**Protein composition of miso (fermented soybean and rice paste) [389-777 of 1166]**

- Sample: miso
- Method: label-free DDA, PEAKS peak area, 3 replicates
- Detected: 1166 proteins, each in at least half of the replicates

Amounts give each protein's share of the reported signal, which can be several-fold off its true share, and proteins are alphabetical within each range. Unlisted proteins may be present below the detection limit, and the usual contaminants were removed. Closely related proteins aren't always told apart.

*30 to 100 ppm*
- LOC100806837 Coatomer subunit delta

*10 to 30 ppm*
- ACT7 Actin-7 from Oryza sativa
- ALAAT1 alanine transaminase from Glycine max
- ALDH5F2 Succinate-semialdehyde dehydrogenase from Glycine max
- atpB ATP synthase subunit beta, chloroplastic from Glycine max
- BIP2 Heat shock 70 kDa protein BIP2 from Oryza sativa
- CAM3 Calmodulin-3 from Oryza sativa
- CAT4 Catalase-4 from Glycine max
- Chia1 chitinase from Glycine max
- CHR5 Chalcone reductase from Glycine max
- CML1 Calmodulin-like protein 1 from Oryza sativa
- EF1Bgamma1 EF1Bgamma class glutathione S-transferase from Glycine max
- FBA3 Fructose-bisphosphate aldolase 3, cytoplasmic from Oryza sativa
- GBSSII Starch synthase chloroplastic/amyloplastic from Oryza sativa
- GF14D 14-3-3-like protein D from Glycine max
- GluB Glutelin from Oryza sativa
- GLYMA_01G239500 Alpha/beta hydrolase fold-3 domain-containing protein from Glycine max
- GLYMA_03G150600 Elongation factor Tu from Glycine max
- GLYMA_03G260900 Uncharacterized protein from Glycine max
- GLYMA_04G032600 Glucose-6-phosphate isomerase from Glycine max
- GLYMA_05G022200 Clp R domain-containing protein from Glycine max
- GLYMA_05G033500 Aldehyde dehydrogenase domain-containing protein from Glycine max
- GLYMA_05G046900 argininosuccinate synthase from Glycine max
- GLYMA_05G152000 Adenosylhomocysteinase from Glycine max
- GLYMA_05G158600 Peptidase C1A papain C-terminal domain-containing protein from Glycine max
- GLYMA_06G113700 Small ribosomal subunit protein eS1 from Glycine max
- GLYMA_06G149100 Alginate lyase 2 domain-containing protein from Glycine max
- GLYMA_08G025900 ER-binding immunoglobulin protein BIP2 from Glycine max
- GLYMA_08G042300 30S ribosomal protein S19 chloroplastic from Glycine max
- GLYMA_08G152300 Thioredoxin domain-containing protein from Glycine max
- GLYMA_08G363800 14-3-3 domain-containing protein from Glycine max
- GLYMA_09G010000 Fumarylacetoacetase from Glycine max
- GLYMA_09G038200 GTP-binding protein SAR1A from Glycine max
- GLYMA_10G156900 phosphoribosylamine--glycine ligase from Glycine max
- GLYMA_11G122700 Uncharacterized protein from Glycine max
- GLYMA_13G151600 TRASH domain-containing protein from Glycine max
- GLYMA_13G258500 peptidylprolyl isomerase from Glycine max
- GLYMA_14G038200 Cysteine proteinase inhibitor from Glycine max
- GLYMA_15G105100 DUF3700 domain-containing protein from Glycine max
- GLYMA_15G263100 Inosine-5'-monophosphate dehydrogenase from Glycine max
- GLYMA_16G046500 40S ribosomal protein S27 from Glycine max
- GLYMA_16G098100 Cytosol aminopeptidase domain-containing protein from Glycine max
- GLYMA_17G053200 ATP-dependent RNA helicase from Glycine max
- GLYMA_17G124500 Tr-type G domain-containing protein from Glycine max
- GLYMA_18G050600 Uncharacterized protein from Glycine max
- GLYMA_18G132100 Snakin-2 from Glycine max
- GLYMA_19G078900 Translation elongation factor EFTu/EF1A C-terminal domain-containing protein from Glycine max
- GLYMA_19G106800 Glyceraldehyde-3-phosphate dehydrogenase from Glycine max
- GLYMA_19G182000 Diaminopimelate decarboxylase from Glycine max
- GLYMA_19G182400 Adenosine kinase from Glycine max
- GLYMA_19G231900 AB hydrolase-1 domain-containing protein from Glycine max
- GLYMA_20G228100 40S ribosomal protein S24 from Glycine max
- Gmppc2 phosphoenolpyruvate carboxylase from Glycine max
- GSTa Glutathione S-transferase from Glycine max
- GSTF5 glutathione transferase from Glycine max
- KTI2 Kunitz-type trypsin inhibitor KTI2 from Glycine max
- LOC100037475 Calreticulin from Glycine max
- LOC100170734 Peroxisomal 3-ketoacyl-CoA thiolase from Glycine max
- LOC100301882 Thaumatin-like protein from Glycine max
- LOC100305587 40S ribosomal protein S19 from Glycine max
- LOC100305849 Uncharacterized protein from Glycine max
- LOC100306295 Glutathione peroxidase from Glycine max
- LOC100306406 Translocon-associated protein subunit beta from Glycine max
- LOC100306609 WBb98N11.9 protein from Glycine max
- LOC100499738 Proteasome subunit beta from Glycine max
- LOC100499796 ATP synthase subunit O mitochondrial from Glycine max
- LOC100499921 Ribosomal eL28/Mak16 domain-containing protein from Glycine max
- LOC100500019 4-hydroxy-4-methyl-2-oxoglutarate aldolase from Glycine max
- LOC100500096 Glutaredoxin-dependent peroxiredoxin from Glycine max
- LOC100500691 4-hydroxy-4-methyl-2-oxoglutarate aldolase from Glycine max
- LOC100527475 Nucleoside diphosphate kinase from Glycine max
- LOC100527630 Proteasome subunit alpha type from Glycine max
- LOC100527680 40S ribosomal protein S7 from Glycine max
- LOC100527718 Ubiquitin carboxyl-terminal hydrolase from Glycine max
- LOC100776222 Uncharacterized protein from Glycine max
- LOC100776777 Acetyl-CoA C-acetyltransferase from Glycine max
- LOC100776903 Aspartyl aminopeptidase from Glycine max
- LOC100777078 26S proteasome non-ATPase regulatory subunit 2 homolog from Glycine max
- LOC100777306 Pyruvate dehydrogenase E1 component subunit beta from Glycine max
- LOC100777602 Eukaryotic translation initiation factor 6 from Glycine max
- LOC100777767 Uncharacterized protein from Glycine max
- LOC100778013 60S ribosomal protein L35 from Glycine max
- LOC100778174 MPN domain-containing protein from Glycine max
- LOC100779240 Proteasome subunit beta from Glycine max
- LOC100779679 Enoyl-ACP reductase from Glycine max
- LOC100780020 Importin subunit alpha from Glycine max
- LOC100780329 Polyadenylate-binding protein from Glycine max
- LOC100780707 Pectin acetylesterase from Glycine max
- LOC100780806 Uncharacterized protein from Glycine max
- LOC100781350 serine--tRNA ligase from Glycine max
- LOC100781584 2-hydroxyacyl-CoA lyase from Glycine max
- LOC100781923 11-oxo-beta-amyrin 30-oxidase from Glycine max
- LOC100782692 Ribonuclease from Glycine max
- LOC100782747 pyruvate decarboxylase from Glycine max
- LOC100782820 Malate synthase from Glycine max
- LOC100782857 Pyrophosphate--fructose 6-phosphate 1-phosphotransferase subunit beta from Glycine max
- LOC100783078 isopentenyl-diphosphate Delta-isomerase from Glycine max
- LOC100783299 DUF639 domain-containing protein from Glycine max
- LOC100783318 Alcohol dehydrogenase from Glycine max
- LOC100783753 Saccharopine dehydrogenase NADP binding domain-containing protein from Glycine max
- LOC100783948 UDP-arabinopyranose mutase from Glycine max
- LOC100784140 Small ribosomal subunit protein uS17 N-terminal domain-containing protein from Glycine max
- LOC100785490 Superoxide dismutase from Glycine max
- LOC100785863 AAA+ ATPase domain-containing protein from Glycine max
- LOC100786617 Clathrin heavy chain from Glycine max
- LOC100786733 40S ribosomal protein S12 from Glycine max
- LOC100788172 indole-3-glycerol-phosphate synthase from Glycine max
- LOC100788381 Peptidase M24 domain-containing protein from Glycine max
- LOC100788642 Ancestral coatomer element 1 Sec16/Sec31 domain-containing protein from Glycine max
- LOC100789900 transaldolase from Glycine max
- LOC100790187 Glucose-1-phosphate adenylyltransferase from Glycine max
- LOC100790249 Dienelactone hydrolase domain-containing protein from Glycine max
- LOC100790764 assimilatory sulfite reductase (ferredoxin) from Glycine max
- LOC100791893 PCI domain-containing protein from Glycine max
- LOC100792137 UDP-glucose 4-epimerase from Glycine max
- LOC100793480 PCI domain-containing protein from Glycine max
- LOC100794855 NAD(P)-binding domain-containing protein from Glycine max
- LOC100796371 Tubulin alpha chain from Glycine max
- LOC100797267 Importin subunit alpha from Glycine max
- LOC100797966 Protein phosphatase methylesterase 1 from Glycine max
- LOC100798197 Large ribosomal subunit protein uL15/eL18 domain-containing protein from Glycine max
- LOC100799149 dihydrolipoyllysine-residue succinyltransferase from Glycine max
- LOC100799485 60S ribosomal protein L27 from Glycine max
- LOC100799923 Enoyl reductase (ER) domain-containing protein from Glycine max
- LOC100800376 CBS domain-containing protein from Glycine max
- LOC100800463 Ribosomal protein L35A from Glycine max
- LOC100800698 Stromal 70 kDa heat shock-related protein chloroplastic from Glycine max
- LOC100800863 Pyrophosphate--fructose 6-phosphate 1-phosphotransferase subunit alpha from Glycine max
- LOC100800990 Diphosphomevalonate decarboxylase from Glycine max
- LOC100801405 Aminotransferase class I/classII domain-containing protein from Glycine max
- LOC100801791 NADP-dependent oxidoreductase domain-containing protein from Glycine max
- LOC100802449 Uncharacterized protein from Glycine max
- LOC100802459 Lipoxygenase from Glycine max
- LOC100802854 Proteasome subunit alpha type from Glycine max
- LOC100802974 ADP/ATP translocase from Glycine max
- LOC100803116 DJ-1/PfpI domain-containing protein from Glycine max
- LOC100803139 ATP-dependent 6-phosphofructokinase from Glycine max
- LOC100803740 6-phosphogluconate dehydrogenase decarboxylating from Glycine max
- LOC100803796 Eukaryotic translation initiation factor 3 subunit A from Glycine max
- LOC100803962 UDP-glucose 6-dehydrogenase from Glycine max
- LOC100804035 Clp R domain-containing protein from Glycine max
- LOC100804496 AB hydrolase-1 domain-containing protein from Glycine max
- LOC100804624 Xylose isomerase from Glycine max
- LOC100806292 RRM domain-containing protein from Glycine max
- LOC100806381 Serine protease EDA2 from Glycine max
- LOC100806458 non-reducing end alpha-L-arabinofuranosidase from Glycine max
- LOC100806815 Dolichyl-diphosphooligosaccharide--protein glycosyltransferase subunit 2 from Glycine max
- LOC100807407 phosphoenolpyruvate carboxylase from Glycine max
- LOC100807464 AAA+ ATPase domain-containing protein from Glycine max
- LOC100807501 Alpha-1 4 glucan phosphorylase from Glycine max
- LOC100807957 ATP-dependent 6-phosphofructokinase from Glycine max
- LOC100808771 D-3-phosphoglycerate dehydrogenase from Glycine max
- LOC100809656 glutamate--tRNA ligase from Glycine max
- LOC100809690 Glycoside hydrolase family 31 N-terminal domain-containing protein from Glycine max
- LOC100809809 3-oxoacyl-[acyl-carrier-protein] reductase from Glycine max
- LOC100809861 methionine--tRNA ligase from Glycine max
- LOC100810291 Proteasome subunit beta from Glycine max
- LOC100810595 Calnexin from Glycine max
- LOC100810846 Glutathione reductase from Glycine max
- LOC100811253 Thioredoxin domain-containing protein from Glycine max
- LOC100811552 Mitochondrial-processing peptidase subunit beta mitochondrial from Glycine max
- LOC100811577 aspartate--tRNA ligase from Glycine max
- LOC100812632 peptidylprolyl isomerase from Glycine max
- LOC100812652 threonine--tRNA ligase from Glycine max
- LOC100812918 2-isopropylmalate synthase from Glycine max
- LOC100813342 Ribosomal protein L30 ferredoxin-like fold domain-containing protein from Glycine max
- LOC100813370 T-complex protein 1 subunit gamma from Glycine max
- LOC100813467 NAD-dependent epimerase/dehydratase domain-containing protein from Glycine max
- LOC100813657 ATP synthase subunit gamma from Glycine max
- LOC100813682 Enoyl reductase (ER) domain-containing protein from Glycine max
- LOC100814039 Heat shock 70 kDa protein mitochondrial from Glycine max
- LOC100814078 malate dehydrogenase from Glycine max
- LOC100814135 Non-specific lipid-transfer protein from Glycine max
- LOC100815284 Guanosine nucleotide diphosphate dissociation inhibitor from Glycine max
- LOC100816053 Glycosyltransferase from Glycine max
- LOC100816212 UspA domain-containing protein from Glycine max
- LOC100816306 PdxS/SNZ N-terminal domain-containing protein from Glycine max
- LOC100816539 Ig-like domain-containing protein from Glycine max
- LOC100816763 proline--tRNA ligase from Glycine max
- LOC100817318 Non-specific lipid-transfer protein from Glycine max
- LOC100817394 Eukaryotic translation initiation factor 3 subunit B from Glycine max
- LOC100817424 Starch synthase chloroplastic/amyloplastic from Glycine max
- LOC100817941 26S proteasome non-ATPase regulatory subunit 1 homolog from Glycine max
- LOC100817948 RNA helicase from Glycine max
- LOC100818383 Fructose-bisphosphate aldolase from Glycine max
- LOC100818990 Dihydroorotate dehydrogenase domain-containing protein from Glycine max
- LOC100819067 40S ribosomal protein S17 from Glycine max
- LOC100819843 UDP-glucuronate decarboxylase from Glycine max
- LOC100819867 carbamoyl-phosphate synthase (glutamine-hydrolyzing) from Glycine max
- LOC100820155 phosphoglycerate mutase (2 3-diphosphoglycerate-independent) from Glycine max
- LOC547601 DUF3700 domain-containing protein from Glycine max
- LOC547631 Cysteine synthase from Glycine max
- OAory_01003640 Ribosomal protein S7 from Aspergillus oryzae
- OAory_01003920 Uncharacterized protein from Aspergillus oryzae
- OAory_01008670 ATP synthase subunit alpha from Aspergillus oryzae
- OAory_01030130 Porin eukaryotic type from Aspergillus oryzae
- OAory_01033640 Ribose/galactose isomerase from Aspergillus oryzae
- OAory_01043740 Glucoamylase from Aspergillus oryzae
- OAory_01049120 IgE-binding protein from Aspergillus oryzae
- OAory_01055530 Glyceraldehyde-3-phosphate dehydrogenase from Aspergillus oryzae
- OAory_01056420 alpha-glucosidase from Aspergillus oryzae
- OAory_01059010 Alcohol dehydrogenase GroES domain protein from Aspergillus oryzae
- OAory_01059100 Peptidase S28 from Aspergillus oryzae
- OAory_01071500 Catalase from Aspergillus oryzae
- OAory_01082240 Nucleoside diphosphate kinase from Aspergillus oryzae
- OAory_01093640 60 kDa chaperonin from Aspergillus oryzae
- OAory_01098320 Woronin body major protein from Aspergillus oryzae
- OAory_01099140 Carboxypeptidase from Aspergillus oryzae
- orf25 ATP synthase protein MI25 from Oryza sativa
- Os04g0164900 Os04g0164900 protein from Oryza sativa
- Os05g0331532 Os05g0331532 protein from Oryza sativa
- Os06g0507200 Os06g0507200 protein from Oryza sativa
- Os10g0478200 Malate dehydrogenase, cytoplasmic from Oryza sativa
- OsI_01294 Uncharacterized protein from Oryza sativa
- OsI_02124 Beta-glucosidase from Oryza sativa
- OsI_02373 DEAD-box ATP-dependent RNA helicase 56 from Oryza sativa
- OsI_03158 Aspartic proteinase oryzasin-1 from Oryza sativa
- OsI_06015 Phosphoglycerate kinase from Oryza sativa
- OsI_06569 Cupin type-1 domain-containing protein from Oryza sativa
- OsI_06570 Cupin type-1 domain-containing protein from Oryza sativa
- OsI_07496 Poly [ADP-ribose] polymerase from Oryza sativa
- OsI_13501 Cysteine synthase from Oryza sativa
- OsI_13867 Cupincin from Oryza sativa
- OsI_16580 Glutaredoxin domain-containing protein from Oryza sativa
- OsI_18399 Uncharacterized protein from Oryza sativa
- OsI_24050 Phosphoglycerate kinase from Oryza sativa
- OsI_24473 Histidine kinase/HSP90-like ATPase domain-containing protein from Oryza sativa
- OsI_25364 Bifunctional inhibitor/plant lipid transfer protein/seed storage helical domain-containing protein from Oryza sativa
- OsI_26372 Beta-amylase from Oryza sativa
- OsI_26825 Stress-response A/B barrel domain-containing protein from Oryza sativa
- OsI_26874 Sucrose synthase from Oryza sativa
- OsI_28067 Ubiquitin-like domain-containing protein from Oryza sativa
- OsI_28081 Germin-like protein from Oryza sativa
- OsI_28106 lactoylglutathione lyase from Oryza sativa
- OsI_32842 phosphopyruvate hydratase from Oryza sativa
- OsI_33538 40S ribosomal protein S17 from Oryza sativa
- OsI_33937 Uncharacterized protein from Oryza sativa
- OsI_37938 Uncharacterized protein from Oryza sativa
- P04670 Uricase-2 isozyme 1 from Glycine max
- P19976 Ferritin-1, chloroplastic from Glycine max
- Q94IC4 Ferritin-2, chloroplastic from Glycine max
- SAD2 Acyl-[acyl-carrier-protein] desaturase from Glycine max
- SODB Superoxide dismutase [Fe], chloroplastic from Glycine max
- SODCC1 Superoxide dismutase [Cu-Zn] 1 from Oryza sativa
- ZYRO0C02376g ZYRO0C02376p from Zygosaccharomyces rouxii
- ZYRO0D07876g 6-phosphogluconate dehydrogenase decarboxylating from Zygosaccharomyces rouxii
- ZYRO0D13640g thioredoxin-dependent peroxiredoxin from Zygosaccharomyces rouxii
- ZYRO0E07986g ZYRO0E07986p from Zygosaccharomyces rouxii
- ZYRO0F10032g ZYRO0F10032p from Zygosaccharomyces rouxii
- ZYRO0G12408g Triosephosphate isomerase from Zygosaccharomyces rouxii

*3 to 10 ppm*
- accC-2 Biotin carboxylase from Glycine max
- ALDH18B2 Delta-1-pyrroline-5-carboxylate synthase from Glycine max
- DHAR1 Probable glutathione S-transferase DHAR1, cytosolic from Oryza sativa
- GAD Glutamate decarboxylase from Aspergillus oryzae
- GLYI-7 lactoylglutathione lyase from Glycine max
- GLYMA_02G120900 UDP-arabinopyranose mutase from Glycine max
- GLYMA_02G199700 UBC core domain-containing protein from Glycine max
- GLYMA_03G050100 Ferritin from Glycine max
- GLYMA_03G242600 Carrier domain-containing protein from Glycine max
- GLYMA_03G244700 Proteasome subunit beta from Glycine max
- GLYMA_04G226500 Large ribosomal subunit protein uL6 alpha-beta domain-containing protein from Glycine max
- GLYMA_05G008100 NADH-cytochrome b5 reductase from Glycine max
- GLYMA_07G019900 glyoxylate reductase (NADP(+)) from Glycine max
- GLYMA_07G162900 Allene oxide synthase from Glycine max
- GLYMA_09G072600 40S ribosomal protein S3a from Glycine max
- GLYMA_11G154200 Uridine 5'-monophosphate synthase from Glycine max
- GLYMA_11G175200 Peptidyl-prolyl cis-trans isomerase from Glycine max
- GLYMA_13G221500 60S ribosomal protein L38 from Glycine max
- GLYMA_17G053800 Nucleosome assembly protein from Glycine max
- GLYMA_17G156900 Tubulin alpha chain from Glycine max
- GLYMA_18G187600 NADP-dependent oxidoreductase domain-containing protein from Glycine max
- GLYMA_19G067800 HIT domain-containing protein from Glycine max
- GLYMA_19G237700 Glutathione synthetase from Glycine max
- GmIF7MaT Malonyl-CoA:isoflavone 7-O-glucoside-6''-O-malonyltransferase from Glycine max
- Gy7 Glycinin subunit G7 from Glycine max
- HGO1 homogentisate 1 2-dioxygenase from Glycine max
- KTI-3 Putative Kunitz trypsin protease inhibitor from Glycine max
- LOC100301903 Oleosin from Glycine max
- LOC100499624 Citrate synthase from Glycine max
- LOC100499664 Proteasome subunit beta from Glycine max
- LOC100499714 60S ribosomal protein L22-2 from Glycine max
- LOC100499779 Embryo-specific protein ATS3B from Glycine max
- LOC100500058 MD-2-related lipid-recognition domain-containing protein from Glycine max
- LOC100500353 Imidazole glycerol phosphate synthase hisHF from Glycine max
- LOC100527647 40S ribosomal protein S19 from Glycine max
- LOC100775472 60S ribosomal protein L7a from Glycine max
- LOC100777060 leucine--tRNA ligase from Glycine max
- LOC100777103 adenine phosphoribosyltransferase from Glycine max
- LOC100777334 NTF2 domain-containing protein from Glycine max
- LOC100777705 Actin from Glycine max
- LOC100778321 phosphoglucomutase (alpha-D-glucose-1 6-bisphosphate-dependent) from Glycine max
- LOC100778708 Transmembrane protein from Glycine max
- LOC100779549 MPN domain-containing protein from Glycine max
- LOC100779769 tRNA-binding domain-containing protein from Glycine max
- LOC100780156 Ig-like domain-containing protein from Glycine max
- LOC100780407 FAS1 domain-containing protein from Glycine max
- LOC100780473 NAD(+) diphosphatase from Glycine max
- LOC100782718 Fumarylacetoacetase-like C-terminal domain-containing protein from Glycine max
- LOC100782933 Uncharacterized protein from Glycine max
- LOC100784412 Tr-type G domain-containing protein from Glycine max
- LOC100785660 Lysine--tRNA ligase from Glycine max
- LOC100785968 1 4-alpha-glucan branching enzyme from Glycine max
- LOC100788253 Tubulin beta chain from Glycine max
- LOC100789420 Cupin type-1 domain-containing protein from Glycine max
- LOC100789494 Adenosine kinase from Glycine max
- LOC100789856 TOG domain-containing protein from Glycine max
- LOC100789860 Protein transport protein SEC23 from Glycine max
- LOC100789942 ADP/ATP translocase from Glycine max
- LOC100790393 MPN domain-containing protein from Glycine max
- LOC100790574 glutamate-1-semialdehyde 2 1-aminomutase from Glycine max
- LOC100790762 Enoyl reductase (ER) domain-containing protein from Glycine max
- LOC100791559 Enoyl reductase (ER) domain-containing protein from Glycine max
- LOC100791779 Cytochrome b5 heme-binding domain-containing protein from Glycine max
- LOC100793198 Beta-galactosidase from Glycine max
- LOC100793507 Histone H4 from Glycine max
- LOC100794066 UTP--glucose-1-phosphate uridylyltransferase from Glycine max
- LOC100794078 Probable 6-phosphogluconolactonase from Glycine max
- LOC100795409 Transmembrane protein 214-A from Glycine max
- LOC100795636 Pectinesterase from Glycine max
- LOC100796742 Cytochrome c domain-containing protein from Glycine max
- LOC100798067 Phosphatidylethanolamine-binding protein from Glycine max
- LOC100798235 tripeptidyl-peptidase II from Glycine max
- LOC100798414 Uncharacterized protein from Glycine max
- LOC100799034 6-phosphogluconate dehydrogenase decarboxylating from Glycine max
- LOC100800029 Plastid lipid-associated protein/fibrillin conserved domain-containing protein from Glycine max
- LOC100800454 50S ribosomal protein L12 chloroplastic from Glycine max
- LOC100800492 NAD-dependent epimerase/dehydratase domain-containing protein from Glycine max
- LOC100801527 Semialdehyde dehydrogenase NAD-binding domain-containing protein from Glycine max
- LOC100802732 Fructose-bisphosphate aldolase from Glycine max
- LOC100803020 Succinate dehydrogenase [ubiquinone] flavoprotein subunit mitochondrial from Glycine max
- LOC100803230 Galactokinase from Glycine max
- LOC100803268 Aminopeptidase P1 from Glycine max
- LOC100805093 Pathogen-related protein from Glycine max
- LOC100805203 Eukaryotic translation initiation factor 3 subunit C from Glycine max
- LOC100805445 Importin N-terminal domain-containing protein from Glycine max
- LOC100805950 S1 motif domain-containing protein from Glycine max
- LOC100806152 DUF6817 domain-containing protein from Glycine max
- LOC100806175 U-box domain-containing protein from Glycine max
- LOC100806281 NAD-dependent epimerase/dehydratase domain-containing protein from Glycine max
- LOC100806848 Dolichyl-diphosphooligosaccharide--protein glycosyltransferase 48 kDa subunit from Glycine max
- LOC100807798 NADP-dependent oxidoreductase domain-containing protein from Glycine max
- LOC100808133 Proteasome subunit beta from Glycine max
- LOC100808704 ATP-dependent (S)-NAD(P)H-hydrate dehydratase from Glycine max
- LOC100809292 isoleucine--tRNA ligase from Glycine max
- LOC100809546 Eukaryotic translation initiation factor 3 subunit K from Glycine max
- LOC100811797 Eukaryotic translation initiation factor 3 subunit F from Glycine max
- LOC100813263 Uncharacterized protein from Glycine max
- LOC100814676 Peptidase M20 dimerisation domain-containing protein from Glycine max
- LOC100814972 adenylate kinase from Glycine max
- LOC100815230 3-hydroxyisobutyryl-CoA hydrolase from Glycine max
- LOC100815417 Serine hydroxymethyltransferase from Glycine max
- LOC100816950 Alpha-glucosidase from Glycine max
- LOC100816963 1 4-alpha-glucan branching enzyme from Glycine max
- LOC100818031 UspA domain-containing protein from Glycine max
- LOC100818544 Chaperonin CPN60-2 mitochondrial from Glycine max
- LOC_Os03g50480 phosphoglucomutase (alpha-D-glucose-1 6-bisphosphate-dependent) from Oryza sativa
- LOX1.4 Seed linoleate 9S-lipoxygenase from Glycine max
- OAory_01001080 Ribosomal protein S17P from Aspergillus oryzae
- OAory_01005050 ribonuclease T2 from Aspergillus oryzae
- OAory_01033850 Phosphatidylglycerol/phosphatidylinositol transfer protein from Aspergillus oryzae
- OAory_01089830 Phosphoesterase from Aspergillus oryzae
- OAory_01097800 Peptidase S8 and S53 subtilisin kexin sedolisin from Aspergillus oryzae
- OAory_01098730 Plasma membrane ATPase from Aspergillus oryzae
- OAory_01099480 40S ribosomal protein S4 from Aspergillus oryzae
- OAory_01102190 Endoribonuclease L-PSP from Aspergillus oryzae
- OAory_01103380 Glycoside hydrolase family 31 from Aspergillus oryzae
- OAS-TL1 Cysteine synthase from Glycine max
- Os09g0446800 formate--tetrahydrofolate ligase from Oryza sativa
- OsI_00389 Triosephosphate isomerase cytosolic from Oryza sativa
- OsI_07870 60S ribosomal protein L6 from Oryza sativa
- OsI_10695 Translocase of chloroplast from Oryza sativa
- OsI_10925 Bacterial surface antigen (D15) domain-containing protein from Oryza sativa
- OsI_11477 Ribosomal protein L19 from Oryza sativa
- OsI_11498 Sucrose synthase from Oryza sativa
- OsI_14054 Methylenetetrahydrofolate reductase from Oryza sativa
- OsI_18129 Actin from Oryza sativa
- OsI_18213 glutathione transferase from Oryza sativa
- OsI_19060 lactoylglutathione lyase from Oryza sativa
- OsI_24144 Rhodanese domain-containing protein from Oryza sativa
- OsI_25388 Alpha-amylase /trypsin inhibitor from Oryza sativa
- OsI_35929 Non-specific lipid-transfer protein from Oryza sativa
- OsI_37900 argininosuccinate synthase from Oryza sativa
- pepE Pepsinogen from Aspergillus oryzae
- Q948P5 Ferritin-4, chloroplastic from Glycine max
- RPS0 Small ribosomal subunit protein uS2 from Aspergillus oryzae
- SAC1 Actin-1 from Glycine max
- sas3 Asparagine synthetase [glutamine-hydrolyzing] from Glycine max
- SOYAP2 Aspartic proteinase from Glycine max
- ZYRO0B00836g ZYRO0B00836p from Zygosaccharomyces rouxii